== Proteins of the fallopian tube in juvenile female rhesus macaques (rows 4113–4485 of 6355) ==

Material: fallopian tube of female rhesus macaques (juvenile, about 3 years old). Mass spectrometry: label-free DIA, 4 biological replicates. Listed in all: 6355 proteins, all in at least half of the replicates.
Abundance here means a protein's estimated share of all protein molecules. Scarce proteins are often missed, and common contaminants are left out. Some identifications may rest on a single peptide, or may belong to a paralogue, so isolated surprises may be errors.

4113. IL1RAP – Interleukin-1 receptor accessory protein | 6.1 ppm
4114. XAB2 – Pre-mRNA-splicing factor SYF1 | 6.1 ppm
4115. F6SV99 | 6.1 ppm
4116. A0A1D5RCY5 | 6.1 ppm
4117. A0A1D5RFA2 | 6.1 ppm
4118. A0A1D5QE57 | 6.1 ppm
4119. F7HKB4 | 6.1 ppm
4120. BET1 – BET1 homolog | 6.1 ppm
4121. RNF40 – E3 ubiquitin protein ligase | 6.1 ppm
4122. EGK_02846 – Ig-like domain-containing protein | 6.1 ppm
4123. A0A1D5Q9Q0 | 6.1 ppm
4124. ODAD2 – Outer dynein arm docking complex subunit 2 | 6.1 ppm
4125. EGK_16541 – Neurolysin, mitochondrial | 6.1 ppm
4126. GALNS – N-acetylgalactosamine-6-sulfatase | 6.1 ppm
4127. VPS13A – Vacuolar protein sorting 13 homolog A | 6.1 ppm
4128. MIDEAS – Mitotic deacetylase associated SANT domain protein | 6.1 ppm
4129. A0A1D5R2V6 | 6.1 ppm
4130. L3MBTL3 – L3MBTL histone methyl-lysine binding protein 3 | 6.1 ppm
4131. DNAI1 – Dynein axonemal intermediate chain 1 | 6.1 ppm
4132. CEP41 – Centrosomal protein of 41 kDa | 6.1 ppm
4133. SAAL1 – Protein SAAL1 | 6.1 ppm
4134. CNOT3 – CCR4-NOT transcription complex subunit 3 | 6.1 ppm
4135. ARFGEF2 – ADP ribosylation factor guanine nucleotide exchange factor 2 | 6.1 ppm
4136. FRZB – Secreted frizzled-related protein 3 | 6.1 ppm
4137. TIMM10B – Mitochondrial import inner membrane translocase subunit | 6.1 ppm
4138. RABGGTA – Geranylgeranyl transferase type-2 subunit alpha | 6.1 ppm
4139. F7E1I7 | 6.1 ppm
4140. GCAT – Glycine C-acetyltransferase | 6.1 ppm
4141. ARMC6 – Armadillo repeat-containing protein 6 | 6 ppm
4142. EGK_18847 – Adhesion G protein-coupled receptor A2 | 6 ppm
4143. F6QED1 | 6 ppm
4144. TOMM22 – Mitochondrial import receptor subunit TOM22 homolog | 6 ppm
4145. DIDO1 – Death-inducer obliterator 1 | 6 ppm
4146. CRNKL1 – Crooked neck-like protein 1 | 6 ppm
4147. ELMO3 – Engulfment and cell motility 3 | 6 ppm
4148. CDK1 – Cyclin dependent kinase 1 | 6 ppm
4149. RALGAPB – Ral GTPase-activating protein subunit beta | 6 ppm
4150. EGK_05023 – EARP and GARP complex-interacting protein 1 | 6 ppm
4151. TRIM22 – Tripartite motif-containing protein 5 | 6 ppm
4152. TP53I11 – Tumor protein p53-inducible protein 11 | 6 ppm
4153. COMMD8 – COMM domain containing 8 | 6 ppm
4154. UBE2A – E2 ubiquitin-conjugating enzyme | 6 ppm
4155. SUPT6H – Transcription elongation factor SPT6 | 6 ppm
4156. F6W271 | 6 ppm
4157. SCG2 – Secretogranin-2 | 6 ppm
4158. A0A1D5QA16 | 6 ppm
4159. EGK_05436 – Exocyst complex component | 6 ppm
4160. NHLRC3 – NHL repeat-containing protein 3 | 6 ppm
4161. F7GYS7 | 6 ppm
4162. VWA2 – von Willebrand factor A domain-containing protein 2 | 6 ppm
4163. FHIT – Bis(5'-adenosyl)-triphosphatase | 6 ppm
4164. EGK_17525 – Paracingulin | 6 ppm
4165. PHIP – PH-interacting protein | 6 ppm
4166. MRPS31 – Small ribosomal subunit protein mS31 | 6 ppm
4167. FCGRT – IgG receptor FcRn large subunit p51 | 5.9 ppm
4168. YIPF4 – Protein YIPF | 5.9 ppm
4169. VNN1 – Pantetheinase | 5.9 ppm
4170. G7N0E8 | 5.9 ppm
4171. F7BID8 | 5.9 ppm
4172. CCDC138 – Coiled-coil domain containing 138 | 5.9 ppm
4173. NUBPL – Iron-sulfur cluster transfer protein NUBPL | 5.9 ppm
4174. EGK_11037 – Transmembrane channel-like protein | 5.9 ppm
4175. ATG7 – Ubiquitin-like modifier-activating enzyme ATG7 | 5.9 ppm
4176. GTF3C1 – Ral transcription factor IIIC subunit 1 | 5.9 ppm
4177. MIOS – GATOR2 complex protein MIOS | 5.9 ppm
4178. TMED4 – Transmembrane emp24 domain-containing protein 4 | 5.9 ppm
4179. NR2C2 – Nuclear receptor subfamily 2 group C member 2 | 5.9 ppm
4180. BMI1 – Polycomb complex protein BMI-1 | 5.9 ppm
4181. A0A1D5QJG0 | 5.9 ppm
4182. RUFY3 – RUN and FYVE domain containing 3 | 5.9 ppm
4183. AVEN – Apoptosis and caspase activation inhibitor | 5.9 ppm
4184. F6V3D8 | 5.9 ppm
4185. TAF6 – Transcription initiation factor TFIID subunit 6 | 5.9 ppm
4186. LOC712324 – COMM domain containing 4 | 5.9 ppm
4187. SHOC2 – Leucine-rich repeat protein SHOC-2 | 5.9 ppm
4188. A0A1D5R143 | 5.9 ppm
4189. ITGA8 – Integrin alpha-8 | 5.9 ppm
4190. BAIAP2L1 – BAR/IMD domain-containing adapter protein 2-like 1 | 5.9 ppm
4191. EOGT – EGF domain-specific O-linked N-acetylglucosamine transferase | 5.9 ppm
4192. MTX3 – Metaxin | 5.9 ppm
4193. A0A1D5R7Q3 | 5.9 ppm
4194. MCFD2 – Multiple coagulation factor deficiency 2, ER cargo receptor complex subunit | 5.9 ppm
4195. COBLL1 – Cordon-bleu WH2 repeat protein like 1 | 5.9 ppm
4196. A0A1D5QAW8 | 5.8 ppm
4197. F6ZVW9 | 5.8 ppm
4198. KIF13A – Kinesin family member 13A | 5.8 ppm
4199. F7GS25 | 5.8 ppm
4200. GOLIM4 – Golgi integral membrane protein 4 | 5.8 ppm
4201. RNF20 – E3 ubiquitin protein ligase | 5.8 ppm
4202. A0A1D5QNP1 | 5.8 ppm
4203. TNNI3K – TNNI3 interacting kinase | 5.8 ppm
4204. AES – Amino-terminal enhancer of split isoform b | 5.8 ppm
4205. CADM4 – Cell adhesion molecule 4 | 5.8 ppm
4206. RFC3 – Replication factor C subunit 3 | 5.8 ppm
4207. PRC1 – Protein regulator of cytokinesis 1 | 5.8 ppm
4208. F7GRE8 | 5.8 ppm
4209. IQCE – IQ domain-containing protein E | 5.8 ppm
4210. OSCP1 – Organic solute carrier partner 1 | 5.8 ppm
4211. EGK_17375 – Kunitz-type protease inhibitor 1 | 5.8 ppm
4212. POMT1 – Dolichyl-phosphate-mannose--protein mannosyltransferase | 5.8 ppm
4213. FILIP1 – Filamin A interacting protein 1 | 5.8 ppm
4214. ARB2A – ARB2 cotranscriptional regulator A | 5.8 ppm
4215. RAB12 – Ras-related protein Rab-12 | 5.8 ppm
4216. GOLGA5 – Golgin subfamily A member 5 | 5.7 ppm
4217. ELP5 – Elongator complex protein 5 | 5.7 ppm
4218. TXN2 – Thioredoxin, mitochondrial | 5.7 ppm
4219. GANC – Glucosidase alpha, neutral C | 5.7 ppm
4220. FSTL1 – Follistatin-related protein 1 | 5.7 ppm
4221. RABEP1 – Rab GTPase-binding effector protein 1 | 5.7 ppm
4222. CLYBL – Citramalyl-CoA lyase, mitochondrial | 5.7 ppm
4223. F6VTE1 | 5.7 ppm
4224. DOCK5 – Dedicator of cytokinesis 5 | 5.7 ppm
4225. ACOX2 – Acyl-coenzyme A oxidase | 5.7 ppm
4226. A0A1D5QI07 | 5.7 ppm
4227. CCDC47 – PAT complex subunit CCDC47 | 5.7 ppm
4228. PCIF1 – mRNA (2'-O-methyladenosine-N(6)-)-methyltransferase | 5.7 ppm
4229. TRRAP – Transformation/transcription domain associated protein | 5.7 ppm
4230. INTS9 – Integrator complex subunit 9 | 5.7 ppm
4231. INPP1 – Inositol polyphosphate-1-phosphatase | 5.7 ppm
4232. GTF2F1 – Transcription initiation factor IIF subunit alpha | 5.7 ppm
4233. PLEKHF2 – Pleckstrin homology domain-containing family F member 2 | 5.7 ppm
4234. KANK3 – KN motif and ankyrin repeat domains 3 | 5.7 ppm
4235. BCL2L1 – Bcl-2-like protein 1 | 5.7 ppm
4236. C1R – Complement C1r subcomponent | 5.7 ppm
4237. AARS2 – Alanine--tRNA ligase | 5.7 ppm
4238. RCL1 – RNA 3'-terminal phosphate cyclase-like protein | 5.7 ppm
4239. G6PC3 – Glucose-6-phosphatase | 5.7 ppm
4240. RABEP2 – Rab GTPase-binding effector protein 2 | 5.7 ppm
4241. F7DGV0 | 5.7 ppm
4242. COG6 – Conserved oligomeric Golgi complex subunit 6 | 5.7 ppm
4243. F6U181 | 5.7 ppm
4244. RGS3 – Regulator of G-protein signaling 3 | 5.7 ppm
4245. RBM33 – RNA-binding protein 33 | 5.6 ppm
4246. NARS2 – Asparaginyl-tRNA synthetase | 5.6 ppm
4247. CLUH – Clustered mitochondria protein homolog | 5.6 ppm
4248. A9UKW2 – Broad substrate specificity ATP-binding cassette transporter ABCG2 | 5.6 ppm
4249. B3GLCT – Beta-1,3-glucosyltransferase | 5.6 ppm
4250. AGAP3 – ArfGAP with GTPase domain, ankyrin repeat and PH domain 3 | 5.6 ppm
4251. EGK_19345 – Protein scribble homolog | 5.6 ppm
4252. A0A1D5Q9R2 | 5.6 ppm
4253. Q6H2Y0 – Beta-actin | 5.6 ppm
4254. EGK_18257 – Cell cycle control protein | 5.6 ppm
4255. THG1L – tRNA(His) guanylyltransferase | 5.6 ppm
4256. UBE2Q1 – E2 ubiquitin-conjugating enzyme | 5.6 ppm
4257. VPS52 – Vacuolar protein sorting-associated protein 52 homolog | 5.6 ppm
4258. PDE3A – Phosphodiesterase | 5.6 ppm
4259. TOM1L1 – TOM1-like protein 1 | 5.6 ppm
4260. LRRC18 – Leucine-rich repeat-containing protein 18 | 5.6 ppm
4261. SS18 – Protein SSXT isoform 1 | 5.6 ppm
4262. RAC2 – small monomeric GTPase | 5.6 ppm
4263. RAB2B – small monomeric GTPase | 5.6 ppm
4264. A0A1D5Q911 | 5.6 ppm
4265. NT5C3B – 5'-nucleotidase | 5.6 ppm
4266. AK8 – Adenylate kinase 8 | 5.6 ppm
4267. TMEM106B – Transmembrane protein 106B | 5.6 ppm
4268. FCSK – L-fucose kinase | 5.6 ppm
4269. DNAI2 – Dynein axonemal intermediate chain 2 | 5.6 ppm
4270. SLC44A1 – Choline transporter-like protein | 5.6 ppm
4271. SYTL1 – Synaptotagmin-like protein 1 | 5.6 ppm
4272. VCPIP1 – ubiquitinyl hydrolase 1 | 5.6 ppm
4273. CASQ2 – Calsequestrin | 5.6 ppm
4274. SPA17 – Sperm surface protein Sp17 | 5.6 ppm
4275. UCHL3 – Ubiquitin carboxyl-terminal hydrolase | 5.6 ppm
4276. PREPL – Prolyl endopeptidase | 5.5 ppm
4277. GGA2 – Golgi associated, gamma adaptin ear containing, ARF binding protein 2 | 5.5 ppm
4278. ERBB2 – Receptor protein-tyrosine kinase | 5.5 ppm
4279. I2CX00 | 5.5 ppm
4280. A0A1D5RAY5 | 5.5 ppm
4281. GDPGP1 – GDP-D-glucose phosphorylase 1 | 5.5 ppm
4282. EGK_01890 – Sulfhydryl oxidase | 5.5 ppm
4283. CYB5R2 – NADH-cytochrome b5 reductase | 5.5 ppm
4284. AS3MT – Arsenite methyltransferase | 5.5 ppm
4285. AKT2 – non-specific serine/threonine protein kinase | 5.5 ppm
4286. MICALL2 – MICAL like 2 | 5.5 ppm
4287. TOP3B – DNA topoisomerase | 5.5 ppm
4288. CLDN7 – Claudin | 5.5 ppm
4289. CWF19L2 – CWF19-like protein 2 | 5.5 ppm
4290. A0A1D5Q4K9 | 5.5 ppm
4291. FMNL2 – Formin like 2 | 5.5 ppm
4292. CIB1 – Calcium and integrin-binding protein 1 | 5.5 ppm
4293. CRYM – Ketimine reductase mu-crystallin | 5.5 ppm
4294. SGPL1 – Sphingosine-1-phosphate lyase 1 | 5.5 ppm
4295. A0A1D5RHG6 | 5.5 ppm
4296. TRAM1 – Translocating chain-associated membrane protein | 5.5 ppm
4297. SSC5D – Soluble scavenger receptor cysteine-rich domain-containing protein SSC5D | 5.5 ppm
4298. GEM – GTP-binding protein | 5.5 ppm
4299. EGK_18238 – trans-L-3-hydroxyproline dehydratase | 5.5 ppm
4300. CBX7 – Chromobox 7 | 5.4 ppm
4301. A0A1D5QUY2 | 5.4 ppm
4302. EGK_03028 – MICAL-like protein 1 | 5.4 ppm
4303. A0A1D5Q7A9 | 5.4 ppm
4304. POLR2H – DNA-directed RNA polymerases I, II, and III subunit RPABC3 | 5.4 ppm
4305. TXNL4A – Thioredoxin-like protein | 5.4 ppm
4306. F7FQQ0 | 5.4 ppm
4307. FAM120C – Family with sequence similarity 120 member C | 5.4 ppm
4308. PSMB10 – Proteasome subunit beta | 5.4 ppm
4309. A0A1D5QUI3 | 5.4 ppm
4310. TAF7 – Transcription initiation factor TFIID subunit 7 | 5.4 ppm
4311. TEX10 – Testis-expressed protein 10 | 5.4 ppm
4312. F7GGT6 | 5.4 ppm
4313. ALPL – Alkaline phosphatase | 5.4 ppm
4314. QRICH1 – Glutamine rich 1 | 5.4 ppm
4315. TUBGCP2 – Gamma-tubulin complex component | 5.4 ppm
4316. CNOT6L – poly(A)-specific ribonuclease | 5.4 ppm
4317. MAP2K3 – mitogen-activated protein kinase kinase | 5.4 ppm
4318. F7HSK3 | 5.4 ppm
4319. CA14 – carbonic anhydrase | 5.4 ppm
4320. SH3BP1 – SH3 domain binding protein 1 | 5.4 ppm
4321. A0A1D5R6F1 | 5.4 ppm
4322. HACE1 – E3 ubiquitin-protein ligase HACE1 | 5.4 ppm
4323. SELENOF – Selenoprotein F | 5.4 ppm
4324. EGK_10043 – small monomeric GTPase | 5.4 ppm
4325. ERN1 – Serine/threonine-protein kinase/endoribonuclease IRE1 | 5.4 ppm
4326. F6TKK7 | 5.4 ppm
4327. A0A1D5R887 | 5.4 ppm
4328. KIF1B – plus-end-directed kinesin ATPase | 5.4 ppm
4329. ARRB2 – Beta-arrestin-2 | 5.4 ppm
4330. A0A1D5Q3A7 | 5.3 ppm
4331. L1CAM – Neural cell adhesion molecule L1 | 5.3 ppm
4332. F7F3T0 | 5.3 ppm
4333. TMEM184C – Transmembrane protein 184C | 5.3 ppm
4334. A0A1D5Q7M1 | 5.3 ppm
4335. ARMC9 – LisH domain-containing protein ARMC9 | 5.3 ppm
4336. PPP1R14A – Protein phosphatase 1 regulatory subunit 14 | 5.3 ppm
4337. KIF3A – Kinesin-like protein | 5.3 ppm
4338. EGK_09178 – Poly [ADP-ribose] polymerase | 5.3 ppm
4339. MYD88 – Myeloid differentiation primary response protein MyD88 | 5.3 ppm
4340. FTSJ3 – pre-rRNA processing protein FTSJ3 | 5.3 ppm
4341. EGK_10470 – Lipolysis-stimulated lipoprotein receptor | 5.3 ppm
4342. AFDN – Afadin | 5.3 ppm
4343. LOC694538 – Guanylate binding protein 3 | 5.3 ppm
4344. GATB – Glutamyl-tRNA(Gln) amidotransferase subunit B, mitochondrial | 5.3 ppm
4345. MRC1 – Macrophage mannose receptor 1 | 5.3 ppm
4346. DST – Dystonin | 5.3 ppm
4347. A0A1D5RAZ0 | 5.3 ppm
4348. CLPTM1 – CLPTM1 regulator of GABA type A receptor forward trafficking | 5.3 ppm
4349. A0A1D5QMW6 | 5.3 ppm
4350. A0A1D5QQD2 | 5.3 ppm
4351. CMPK2 – UMP-CMP kinase 2, mitochondrial | 5.3 ppm
4352. PHC3 – Polyhomeotic homolog 3 | 5.3 ppm
4353. EGK_19744 – J domain-containing protein | 5.3 ppm
4354. ZMIZ1 – Zinc finger MIZ-type containing 1 | 5.3 ppm
4355. TTC21A – Tetratricopeptide repeat domain 21A | 5.3 ppm
4356. ELP2 – Elongator complex protein 2 | 5.3 ppm
4357. ANTXR1 – Anthrax toxin receptor 1 | 5.3 ppm
4358. COG4 – Conserved oligomeric Golgi complex subunit 4 | 5.3 ppm
4359. ITGA11 – Integrin alpha-11 | 5.3 ppm
4360. HSPBP1 – Hsp70-binding protein 1 | 5.3 ppm
4361. A0A1D5RGN6 | 5.3 ppm
4362. CLASP2 – CLIP-associating protein 1 | 5.3 ppm
4363. DDX50 – ATP-dependent RNA helicase DDX50 | 5.3 ppm
4364. NEFL – Neurofilament light polypeptide | 5.3 ppm
4365. SPTLC2 – serine C-palmitoyltransferase | 5.3 ppm
4366. CXXC1 – CXXC-type zinc finger protein 1 | 5.3 ppm
4367. SQSTM1 – Sequestosome-1 | 5.3 ppm
4368. ZSCAN5A – Zinc finger and SCAN domain containing 5A | 5.2 ppm
4369. CWC22 – Pre-mRNA-splicing factor CWC22 homolog | 5.2 ppm
4370. BCL10 – B-cell lymphoma/leukemia 10 | 5.2 ppm
4371. EGK_20633 – Histone deacetylase | 5.2 ppm
4372. I2CVM6 | 5.2 ppm
4373. MICU1 – Calcium uptake protein 1, mitochondrial | 5.2 ppm
4374. CDK5 – Cyclin-dependent kinase 5 | 5.2 ppm
4375. RIBC2 – RIB43A domain with coiled-coils 2 | 5.2 ppm
4376. SEC11C – Signal peptidase complex catalytic subunit SEC11 | 5.2 ppm
4377. LOC722305 – Ovostatin homolog 2-like | 5.2 ppm
4378. ACVR1 – Serine/threonine-protein kinase receptor | 5.2 ppm
4379. TBC1D10B – TBC1 domain family member 10B | 5.2 ppm
4380. A0A1D5RHH8 | 5.2 ppm
4381. CCDC8 – Coiled-coil domain containing 8 | 5.2 ppm
4382. EGK_00225 – Serine/threonine-protein kinase mTOR | 5.2 ppm
4383. CIAPIN1 – Anamorsin | 5.2 ppm
4384. KLKB1 – Plasma kallikrein | 5.2 ppm
4385. DCK – Deoxycytidine kinase | 5.2 ppm
4386. A0A1D5QIF2 | 5.2 ppm
4387. FIBP – FGF1 intracellular binding protein | 5.2 ppm
4388. PACS2 – Phosphofurin acidic cluster sorting protein 2 | 5.2 ppm
4389. RAB43 – Pre-mRNA-splicing factor ISY1 homolog | 5.2 ppm
4390. ECSIT – Evolutionarily conserved signaling intermediate in Toll pathway, mitochondrial | 5.2 ppm
4391. EGK_09052 – Cytosolic endo-beta-N-acetylglucosaminidase | 5.1 ppm
4392. WDR12 – Ribosome biogenesis protein WDR12 | 5.1 ppm
4393. WDR3 – WD repeat-containing protein 3 | 5.1 ppm
4394. DIMT1 – rRNA adenine N(6)-methyltransferase | 5.1 ppm
4395. F6PIR9 | 5.1 ppm
4396. SMYD3 – Histone-lysine N-methyltransferase SMYD3 | 5.1 ppm
4397. EGK_04344 – Acetoacetyl-CoA synthetase | 5.1 ppm
4398. NME5 – Nucleoside diphosphate kinase homolog 5 | 5.1 ppm
4399. ARHGAP26 – Rho GTPase-activating protein 26 | 5.1 ppm
4400. A0A1D5QCE9 | 5.1 ppm
4401. CCDC132 – Coiled-coil domain-containing protein 132 isoform a | 5.1 ppm
4402. CDK5RAP2 – CDK5 regulatory subunit-associated protein 2 | 5.1 ppm
4403. PGAP1 – GPI inositol-deacylase | 5.1 ppm
4404. GADD45GIP1 – Large ribosomal subunit protein mL64 | 5.1 ppm
4405. THBS3 – Thrombospondin 3 | 5.1 ppm
4406. ANPEP – Aminopeptidase | 5.1 ppm
4407. F6YYY3 | 5.1 ppm
4408. BORCS5 – BLOC-1-related complex subunit 5 | 5.1 ppm
4409. EGK_08042 – Myb-binding protein 1A | 5.1 ppm
4410. USP24 – Ubiquitin carboxyl-terminal hydrolase 24 | 5.1 ppm
4411. ZNF148 – Zinc finger protein 148 | 5.1 ppm
4412. ZSCAN18 – Zinc finger and SCAN domain containing 18 | 5.1 ppm
4413. PPP1R13L – Protein phosphatase 1 regulatory subunit 13 like | 5.1 ppm
4414. UBE2Q2 – F-box only protein 22 isoform a | 5.1 ppm
4415. PRR15 – Proline rich 15 | 5.1 ppm
4416. F7H9G5 | 5.1 ppm
4417. A0A1D5QL73 | 5.1 ppm
4418. CMIP – C-Maf-inducing protein | 5.1 ppm
4419. A0A1D5Q8C3 | 5.1 ppm
4420. FBXO2 – F-box protein 2 | 5.1 ppm
4421. A0A1D5RE25 | 5.1 ppm
4422. EGK_20100 – Shootin-1 | 5.1 ppm
4423. A0A1D5R9A7 | 5.1 ppm
4424. FHOD1 – Formin homology 2 domain containing 1 | 5.1 ppm
4425. TUB – Tubby-like protein | 5 ppm
4426. CRYZL1 – Quinone oxidoreductase-like protein 1 | 5 ppm
4427. KDM2A – [histone H3]-dimethyl-L-lysine(36) demethylase | 5 ppm
4428. SURF2 – Surfeit 2 | 5 ppm
4429. DBR1 – Lariat debranching enzyme | 5 ppm
4430. TSC22D4 – TSC22 domain family member 4 | 5 ppm
4431. MYL1 – Myosin light chain 1/3, skeletal muscle isoform | 5 ppm
4432. EXTL3 – Exostosin-like 3 | 5 ppm
4433. IGSF8 – Immunoglobulin superfamily member 8 | 5 ppm
4434. ANO1 – Anoctamin | 5 ppm
4435. TWSG1 – Twisted gastrulation BMP signaling modulator 1 | 5 ppm
4436. TTC7B – Tetratricopeptide repeat protein 7B | 5 ppm
4437. FLAD1 – FAD synthase | 5 ppm
4438. RABGAP1 – Rab GTPase-activating protein 1 | 5 ppm
4439. MCMBP – Mini-chromosome maintenance complex-binding protein | 5 ppm
4440. BRI3BP – BRI3-binding protein | 5 ppm
4441. PIP5K1C – Phosphatidylinositol-4-phosphate 5-kinase type 1 gamma | 5 ppm
4442. MINDY1 – Ubiquitin carboxyl-terminal hydrolase | 5 ppm
4443. CPT1B – Carnitine O-palmitoyltransferase 1, muscle isoform | 5 ppm
4444. A0A1D5R7C9 | 5 ppm
4445. CIBAR2 – CBY1 interacting BAR domain containing 2 | 5 ppm
4446. F7HB63 – SRCR domain-containing protein | 5 ppm
4447. EHHADH – Peroxisomal bifunctional enzyme | 5 ppm
4448. SERPINB5 – Serpin B5 | 5 ppm
4449. RFX1 – Regulatory factor X1 | 5 ppm
4450. PLEKHF1 – Pleckstrin homology domain-containing family F member 1 | 5 ppm
4451. STK26 – Serine/threonine-protein kinase 26 | 5 ppm
4452. TBC1D8B – TBC1 domain family member 8B | 5 ppm
4453. YEATS4 – YEATS domain-containing protein 4 | 5 ppm
4454. NTMT1 – N-terminal Xaa-Pro-Lys N-methyltransferase 1 | 5 ppm
4455. INA – Vimentin | 5 ppm
4456. F6RXM4 | 4.9 ppm
4457. F7BR59 | 4.9 ppm
4458. A0A1D5RDW3 | 4.9 ppm
4459. F6ZE75 | 4.9 ppm
4460. F7GV12 | 4.9 ppm
4461. GIMAP8 – GTPase IMAP family member 8 | 4.9 ppm
4462. EXOSC8 – Exosome complex component RRP43 | 4.9 ppm
4463. F7H6P7 | 4.9 ppm
4464. DIAPH1 – Protein diaphanous homolog 1 | 4.9 ppm
4465. SPRYD7 – SPRY domain-containing protein 7 | 4.9 ppm
4466. EGK_18277 – Nesprin-2 | 4.9 ppm
4467. A0A1D5R1Y1 | 4.9 ppm
4468. CFAP298 – Cilia and flagella associated protein 298 | 4.9 ppm
4469. A0A1D5Q5I6 | 4.9 ppm
4470. MTMR2 – Phosphatidylinositol-3,5-bisphosphate 3-phosphatase MTMR2 | 4.9 ppm
4471. A0A1D5QDB7 | 4.9 ppm
4472. H9EQB0 | 4.9 ppm
4473. WNK2 – non-specific serine/threonine protein kinase | 4.9 ppm
4474. PRKAB1 – 5'-AMP-activated protein kinase subunit beta-1 | 4.9 ppm
4475. EGK_03169 – Cadherin EGF LAG seven-pass G-type receptor 1 | 4.9 ppm
4476. YIPF3 – Protein YIPF3 | 4.9 ppm
4477. REPS1 – RALBP1 associated Eps domain containing 1 | 4.9 ppm
4478. C1QB – Complement C1q B chain | 4.9 ppm
4479. DCP1B – 5'-(N(7)-methylguanosine 5'-triphospho)-[mRNA] hydrolase | 4.9 ppm
4480. RNF213 – E3 ubiquitin-protein ligase RNF213 | 4.9 ppm
4481. A0A1D5Q8Q4 | 4.9 ppm
4482. THNSL1 – Threonine synthase-like 1 | 4.9 ppm
4483. SERPINE2 – Glia-derived nexin | 4.9 ppm
4484. PPFIBP1 – PPFIA binding protein 1 | 4.9 ppm
4485. C18orf8 – Regulator of MON1-CCZ1 complex | 4.9 ppm